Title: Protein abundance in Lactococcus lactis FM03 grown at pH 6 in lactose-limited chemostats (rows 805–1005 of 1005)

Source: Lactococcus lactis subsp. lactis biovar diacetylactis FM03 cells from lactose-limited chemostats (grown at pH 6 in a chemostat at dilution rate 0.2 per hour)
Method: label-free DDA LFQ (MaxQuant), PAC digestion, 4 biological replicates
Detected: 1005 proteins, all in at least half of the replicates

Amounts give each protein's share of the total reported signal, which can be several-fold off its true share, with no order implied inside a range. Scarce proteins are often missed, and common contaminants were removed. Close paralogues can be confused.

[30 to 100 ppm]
Id	Name
ceo	N(5)-(carboxyethyl)ornithine synthase
cpfC	Coproporphyrin III ferrochelatase
gadB	Glutamate decarboxylase
LL1647	Ferredoxin--NADP reductase
murD	UDP-N-acetylmuramoylalanine--D-glutamate ligase
prfA	Peptide chain release factor 1
pth	Peptidyl-tRNA hydrolase
pyrDB	Dihydroorotate dehydrogenase B (NAD(+)), catalytic subunit
rpsN	Small ribosomal subunit protein uS14A
sbcC	Nuclease SbcCD subunit C
serC	Phosphoserine aminotransferase
truA	tRNA pseudouridine synthase A
WP_003129512.1	RNA methyltransferase
WP_003129661.1	MBL fold metallo-hydrolase
WP_003129762.1	ferrous iron transport protein A
WP_003130207.1	helix-turn-helix transcriptional regulator
WP_003130296.1	hypothetical protein
WP_003130528.1	antibiotic biosynthesis monooxygenase
WP_003130563.1	DNA repair protein RadA
WP_003130627.1	endonuclease III
WP_003130628.1	tRNA (adenine(22)-N(1))-methyltransferase TrmK
WP_003130977.1	GNAT family N-acetyltransferase
WP_003131542.1	diadenylate cyclase CdaA
WP_003131649.1	penicillin-binding protein 2
WP_003131815.1	ribonuclease P protein component
WP_003131961.1	hypothetical protein
WP_003132018.1	rod shape-determining protein MreC
WP_003132365.1	serine O-acetyltransferase
WP_003132416.1	YgcG family protein
WP_003132542.1	3-oxoacyl-ACP reductase
WP_004254651.1	HIT family protein
WP_004254819.1	hypothetical protein
WP_004254873.1	ribosome small subunit-dependent GTPase A
WP_004254946.1	ribonucleotide reductase
WP_004255233.1	GNAT family N-acetyltransferase
WP_004255262.1	F0F1 ATP synthase subunit delta
WP_010905080.1	HD domain-containing protein
WP_010905115.1	YdeI/OmpD-associated family protein
WP_010905118.1	polysaccharide deacetylase family protein
WP_010905158.1	CoA-binding protein
WP_010905268.1	ribosomal protein S18-alanine N-acetyltransferase
WP_010905623.1	DUF4811 domain-containing protein
WP_010905644.1	ribonuclease R
WP_010905782.1	TIGR01457 family HAD-type hydrolase
WP_010905993.1	transcriptional repressor
WP_010906182.1	NUDIX hydrolase
WP_010906311.1	metal ABC transporter ATP-binding protein
WP_010906313.1	zinc-dependent MarR family transcriptional regulator
WP_010906374.1	DNA polymerase III subunit gamma/tau
WP_010976690.1	ArsR family transcriptional regulator
WP_026138879.1	asparaginase
WP_031296768.1	cysteine hydrolase
WP_081172296.1	HsdR family type I site-specific deoxyribonuclease
WP_086383467.1	chromosome segregation protein SMC
WP_086383686.1	relaxase/mobilization nuclease domain-containing protein
WP_232463602.1	phosphodiester glycosidase family protein
WP_232463614.1	restriction endonuclease subunit S
ysbB	UPF0637 protein YsbB
yvdE	Putative glutamine amidotransferase-like protein YvdE

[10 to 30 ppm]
Gene or accession	Protein name
alr	Alanine racemase
aroD	3-dehydroquinate dehydratase
aroE	Shikimate dehydrogenase (NADP(+))
citP	Citrate transporter CitP
dltA	D-alanine--D-alanyl carrier protein ligase
folD	Bifunctional protein FolD
gmk	Guanylate kinase
hslO	33 kDa chaperonin
mecA	Adapter protein MecA
mnmE	tRNA modification GTPase MnmE
nanE	Putative N-acetylmannosamine-6-phosphate 2-epimerase
NZ_MF150536.1_prot_WP_003132683.1_8	hypothetical protein
NZ_MF150536.1_prot_WP_011669114.1_1	RepB family plasmid replication initiator protein
NZ_MF150536.1_prot_WP_011669115.1_2	ParA family protein
NZ_MG813924.1_prot_WP_003131447.1_19	Fic family protein
pepDA	Probable dipeptidase A
phnC	Phosphonates import ATP-binding protein PhnC
pknB	Probable serine/threonine-protein kinase PknB
prfC	Peptide chain release factor 3
prmA	Ribosomal protein L11 methyltransferase
ps201	Prophage ps2 probable integrase
pyrF	Orotidine 5'-phosphate decarboxylase
recR	Recombination protein RecR
tgt	Queuine tRNA-ribosyltransferase
thyA	Thymidylate synthase
trePP	Trehalose 6-phosphate phosphorylase
trmD	tRNA (guanine-N(1)-)-methyltransferase
truB	tRNA pseudouridine synthase B
tsaD	tRNA N6-adenosine threonylcarbamoyltransferase
WP_003129455.1	DNA polymerase III subunit delta
WP_003129577.1	magnesium transporter CorA family protein
WP_003129618.1	TatD family hydrolase
WP_003129642.1	thiol reductant ABC exporter subunit CydC
WP_003129830.1	bis(5-nucleosyl)-tetraphosphatase (symmetrical) YqeK
WP_003129831.1	GNAT family N-acetyltransferase
WP_003130138.1	hypothetical protein
WP_003130282.1	tyrosine-protein phosphatase
WP_003130365.1	LacI family transcriptional regulator
WP_003130463.1	class I SAM-dependent methyltransferase
WP_003130514.1	cation-translocating P-type ATPase
WP_003130515.1	GNAT family N-acetyltransferase
WP_003130958.1	DUF402 domain-containing protein
WP_003130966.1	class 1b ribonucleoside-diphosphate reductase subunit beta
WP_003130976.1	3-5 exonuclease
WP_003131090.1	polyprenyl synthetase family protein
WP_003131357.1	cell division protein FtsL
WP_003131461.1	PspC domain-containing protein
WP_003131521.1	ECF transporter S component
WP_003131528.1	alpha/beta hydrolase
WP_003131564.1	mevalonate kinase
WP_003131686.1	multidrug efflux ABC transporter LmrCD subunit D
WP_003132021.1	NUDIX hydrolase
WP_003132415.1	hypothetical protein
WP_003132457.1	aspartate kinase
WP_003132468.1	tRNA (guanosine(46)-N7)-methyltransferase TrmB
WP_003132529.1	FAD-dependent oxidoreductase
WP_003132530.1	metal-sensitive transcriptional regulator
WP_003132782.1	response regulator transcription factor
WP_004254542.1	ROK family glucokinase
WP_004255255.1	F0F1 ATP synthase subunit A
WP_004255779.1	energy-coupling factor transporter transmembrane protein EcfT
WP_010905110.1	replication-associated recombination protein A
WP_010905132.1	alpha/beta hydrolase
WP_010905198.1	glycosyltransferase family 2 protein
WP_010905204.1	alpha-L-Rha alpha-1,3-L-rhamnosyltransferase
WP_010905206.1	glycosyltransferase family 2 protein
WP_010905211.1	phosphorylcholine transferase LicD
WP_010905224.1	GyrI-like domain-containing protein
WP_010905251.1	YcjF family protein
WP_010905274.1	bifunctional metallophosphatase/5-nucleotidase
WP_010905301.1	CYTH domain-containing protein
WP_010905339.1	helix-turn-helix domain-containing protein
WP_010905401.1	YpmS family protein
WP_010905467.1	SDR family oxidoreductase
WP_010905540.1	HAD family phosphatase
WP_010905560.1	rhodanese-like domain-containing protein
WP_010905660.1	ABC transporter ATP-binding protein
WP_010905741.1	DnaD domain-containing protein
WP_010905758.1	ABC transporter ATP-binding protein
WP_010905785.1	tRNA (cytidine(34)-2-O)-methyltransferase
WP_010905789.1	GTP cyclohydrolase I FolE
WP_010906005.1	LacI family transcriptional regulator
WP_010906015.1	5-(carboxyamino)imidazole ribonucleotide mutase
WP_010906020.1	oxidoreductase
WP_010906035.1	hydroxymethylglutaryl-CoA reductase, degradative
WP_010906048.1	ATP-binding protein
WP_010906089.1	HAMP domain-containing histidine kinase
WP_010906102.1	LCP family protein
WP_010906179.1	LysR family transcriptional regulator
WP_010906275.1	aminotransferase
WP_010906375.1	phosphotransferase
WP_010906412.1	cation-translocating P-type ATPase
WP_011835457.1	ABC transporter ATP-binding protein
WP_012897016.1	PTS sugar transporter subunit IIC
WP_012897725.1	sortase
WP_012898445.1	DUF2273 domain-containing protein
WP_015427191.1	16S rRNA (guanine(966)-N(2))-methyltransferase RsmD
WP_017864062.1	NAD(P)/FAD-dependent oxidoreductase
WP_020480960.1	ATP-binding cassette domain-containing protein
WP_021214548.1	ABC-F family ATP-binding cassette domain-containing protein
WP_021214787.1	hypothetical protein
WP_021214872.1	insulinase family protein
WP_021216404.1	N-acetyldiaminopimelate deacetylase
WP_021722151.1	DUF956 family protein
WP_023189145.1	epoxyqueuosine reductase QueH
WP_023349132.1	murein tripeptide/oligopeptide ABC transporter permease OppC
WP_031296544.1	ATP-dependent DNA helicase DinG
WP_031296758.1	DUF2304 domain-containing protein
WP_031296770.1	anaerobic ribonucleoside-triphosphate reductase activating protein
WP_031296873.1	isochorismate synthase MenF
WP_086383477.1	sensor histidine kinase
WP_086383481.1	multidrug efflux MFS transporter
WP_086383488.1	phosphatidylglycerol lysyltransferase domain-containing protein
WP_086383606.1	WecB/TagA/CpsF family glycosyltransferase
WP_086383693.1	hypothetical protein
WP_086383745.1	RepB-like protein
WP_161940567.1	hypothetical protein
WP_225308042.1	LPS biosynthesis protein

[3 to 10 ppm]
Gene or accession	Name
miaA	tRNA dimethylallyltransferase
WP_003129664.1	tRNA adenosine(34) deaminase TadA
WP_003130090.1	carbohydrate ABC transporter permease
WP_003130180.1	mechanosensitive ion channel
WP_003130498.1	3-hydroxyacyl-ACP dehydratase FabZ
WP_003130796.1	cell wall synthase accessory phosphoprotein MacP
WP_003131348.1	polyprenyl synthetase family protein
WP_003131423.1	class I SAM-dependent methyltransferase
WP_003131658.1	LysR family transcriptional regulator
WP_003132069.1	bifunctional riboflavin kinase/FAD synthetase
WP_004254908.1	NUDIX hydrolase
WP_010905167.1	amidase
WP_010905491.1	ABC transporter ATP-binding protein
WP_010905580.1	cadmium-translocating P-type ATPase
WP_010905657.1	cardiolipin synthase
WP_010905757.1	GNAT family N-acetyltransferase
WP_010906151.1	uracil-DNA glycosylase family protein
WP_010906170.1	universal stress protein
WP_017371264.1	XRE family transcriptional regulator
WP_050573493.1	2-hydroxyacyl-CoA dehydratase
WP_086383485.1	YvcK family protein
xseB	Exodeoxyribonuclease 7 small subunit
ykiD	GTP cyclohydrolase 1 type 2 homolog

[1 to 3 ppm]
Symbol	Protein
serB	Phosphoserine phosphatase